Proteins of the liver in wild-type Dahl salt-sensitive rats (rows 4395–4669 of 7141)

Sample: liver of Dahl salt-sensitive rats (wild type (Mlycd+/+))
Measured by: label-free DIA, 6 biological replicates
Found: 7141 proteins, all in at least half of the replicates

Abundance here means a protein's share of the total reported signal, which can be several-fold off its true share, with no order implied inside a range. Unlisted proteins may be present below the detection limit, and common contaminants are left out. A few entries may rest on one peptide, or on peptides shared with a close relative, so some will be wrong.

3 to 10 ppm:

A0A0G2JY11
A0A8I5ZTB8
A0A8I6AAN1
A0A8I6AGS3
A0A8I6AN49
Aamp
Abhd10
Acaa1a
Acsm3
Acta1
Adgrf5
Adipor2
Adra1b
Afg1l
Ahctf1
Ahcyl2
Akt1
Alg11
Alkbh6
Ankle2
Ankrd27
Ap1s2
Ap3s2
Armc10
Armh3
Atxn1l
B0BN65
B1WBW2
B5DF86
B5DFL3
Babam2
Bax
Bcam
Bcar1
Bco2
Bsdc1
C1h11orf58
C1r
C2
Ca5a
Cab39l
Cactin
Calcrl
Carm1
Cc2d1a
Ccdc12
Ccdc91
Cdc40
Cdk13
Cep170
Cfdp1
Ciao1
Clcn7
Clec2d11
Clip2
Cnnm3
Col1a2
Commd8
Cpeb2
Cpn1
Crppa
Ctps1
Cyp4b1
D3ZHQ1
D3ZTR1
Ddx50
Degs1
Dgat2
Dgkq
Dlg3
Dnm3
Dolpp1
Eef1akmt1
Eef2k
Ehbp1
Emg1
Erg
Evi2b
Exosc2
F1LQF2
Fabp2
Fam83h
Fbxl20
Fbxo7
Fchsd2
Fgl2
Fnta
Fto
G3V785
Gan
Gcc1
Gemin5
Gga3
Ggt5
Ghdc
Git1
Glrx2
GLTP
Gp9
Gpr155
Grk2
Gtf2h2
Gtpbp6
Hdac3
Homer1
Hspbp1
Hspd1l2
Ift56
Igbp1
Igkv5-45l1
Ints7
Itm2b
Jagn1
Jcad
Kank1
Klhdc4
Kti12
Lamp1
LOC134482366
Lsm14b
Lsm5
Luc7l1
Mak16
Map2k7
Map3k2
Mapre2
Masp2
Mb21d2
Mblac2
Mbnl2
Mcrip1
Mcrip2
Mepce
Metap1d
Mettl1
Mettl15
Mgmt
Mid1ip1
Mink1
Mkln1
Mknk1
Mlf2
Mnda
Mocs2
Msto1
Mtmr12
Mtmr3
Mtrr
Mx3
Myo9b
Myom1
Myorg
Naa10
Naaladl2
Nap1l1
Napsa
Nbn
Ndel1
Niban2
Nmi
Nosip
Nqo1
Nudt16l1
Onecut2
Papss1
Patj
Pdlim7
Pdpr
Pex11a
Pex11b
Pex13
Pfn2
Phactr4
Phax
Phlda3
Pik3cg
Pkn1
Pla2g6
Plod1
Pno1
Pnpla3
Podxl
Polr2i
Ppil2
Ppil3
Ppp1r10
Ppp1r9b
Ppp4r1
Prg4
Prkag2
Prkd3
Ptpra
Pus1
Pxdn
Q3B7V5
Q4QR84
Qpctl
Rab27a
Rab3gap1
Rab4a
Ralbp1
Rars2
Rbm22
Rcbtb2
Rcn3
Renbp
Rfc1
Rnf141
Rnf40
Ro60
Rpusd3
Rrp9
RT1-Da
Rwdd1
Safb2
Samd9l
Senp1
Septin4
Setd2
Sh3glb2
Shroom1
Sik3
Slc16a4
Slc25a24
Slc26a11
Slc30a5
Slc34a2
Slc35b2
Slc6a9
Slco2a1
Smn1
Smyd3
Snrpb2
Sowahb
Sp1
Spg21
Sqstm1
Ssu72
Stard4
Stk16
Taf15
Tbc1d10a
Tbc1d8b
Tbk1
Tbl1xr1
Tdrkh
Tlr3
Tmem143
Tmem59
Tmem62
Tnrc6b
Tom1l1
Tp53bp1
Traf6
Trappc6a
Triobp
Ubl7
Ubxn6
Usp25
Vars2
Vnn1
Vps33b
Vps39
Wbp4
Wdr12
Wdr20
Wdr45
Wrn
Wtap
Yif1b
Ythdc1
Yy1
Zbtb40
Zer1
Znfx1